# TG 12:0_18:2_22:6

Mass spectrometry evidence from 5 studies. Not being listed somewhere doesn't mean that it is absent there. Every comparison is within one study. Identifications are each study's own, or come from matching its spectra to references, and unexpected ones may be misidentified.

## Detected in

- liver (Mus musculus) [2 studies]
- white adipose tissue (Homo sapiens) [1 study]
- retina (Mus musculus) [1 study]

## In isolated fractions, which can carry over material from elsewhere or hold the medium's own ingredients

- heart, mitochondria (Mus musculus) [1 study]

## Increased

- liver of female fetuses of C57BL/6JRj mice at gestation day 17 | maternal LPS (12 h) vs vehicle | 2.2x (n=8)
- liver of pregnant mice at gestational day 17 | LPS (5 h) vs vehicle | 2.1x (n=7)

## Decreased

- liver of 8-10 week old male C57BL/6J mice | Fads2 knockout vs wild type | 1.8x (n=3)